O-linked N-acetylglucosamine (GlcNAc) transferase (OGT), Bos taurus [A0A3S5ZPK0]

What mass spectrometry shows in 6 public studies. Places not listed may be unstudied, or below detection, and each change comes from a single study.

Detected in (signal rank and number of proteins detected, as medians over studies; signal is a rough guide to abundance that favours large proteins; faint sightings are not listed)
arcuate nucleus	no. 670 of 4300 (1 study)
blastocyst	no. 1300 of 2000 (1 study)
kidney	no. 2200 of 5200 (1 study)
MDBK cells	no. 2000 of 3100 (1 study)
MDBK cells (Bos taurus with Caprine alphaherpesvirus 1)	no. 2100 of 3100 (1 study)
anterior pituitary	no. 2600 of 3800 (1 study)

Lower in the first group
conventional differentiation medium vs undifferentiated myoblasts in myoblast medium, in primary bovine myoblast lines derived from skeletal muscle and expanded in culture: 1.7x (n=2)